**Bos taurus Lysosome-associated membrane glycoprotein 2 (LAMP2)**

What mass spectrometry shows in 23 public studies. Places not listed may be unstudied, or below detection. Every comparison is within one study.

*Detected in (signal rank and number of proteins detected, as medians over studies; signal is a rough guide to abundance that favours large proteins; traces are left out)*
  granulosa cells [rank 100 of 4100 (1 study)]
  myoblasts [rank 330 of 4800 (1 study)]
  testis [rank 350 of 4400 (1 study)]
  4-6 cell embryo [rank 240 of 1600 (1 study)]
  embryo [rank 260 of 1700 (1 study)]
  8-12 cell embryo [rank 250 of 1600 (1 study)]
  blastocyst [rank 450 of 2200 (2 studies, 310 to 590)]
  cumulus cells [rank 460 of 2100 (1 study)]
  endometrial epithelial cells [rank 440 of 1700 (1 study)]
  oocytes [rank 320 of 560 (1 study)]
  vitreous humor [rank 510 of 1200 (1 study)]
  sperm [rank 950 of 2500 (1 study)]
  anterior pituitary [rank 1400 of 3800 (1 study)]
  kidney [rank 1700 of 5200 (1 study)]
  rumen epithelium [rank 1400 of 3000 (1 study)]
  corpus luteum [rank 1000 of 1700 (1 study)]
  submandibular gland [rank 1400 of 3100 (1 study)]
  MDBK cells (Bos taurus with Caprine alphaherpesvirus 1) [rank 2100 of 3100 (1 study)]
  arcuate nucleus [rank 3000 of 4300 (1 study)]

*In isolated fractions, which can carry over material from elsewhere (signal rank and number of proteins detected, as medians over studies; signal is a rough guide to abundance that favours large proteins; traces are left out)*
  rod outer segments, membranes [rank 270 of 2900 (1 study)]
  uterine fluid, extracellular vesicles [rank 280 of 1600 (2 studies, 270 to 290)]
  liver, membranes [rank 300 of 1000 (1 study)]
  seminal plasma, extracellular vesicles [rank 520 of 1800 (1 study)]

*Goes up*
  primary bovine myoblast lines derived from skeletal muscle and expanded in culture | conventional differentiation medium vs undifferentiated myoblasts in myoblast medium | 3.1× (n=2)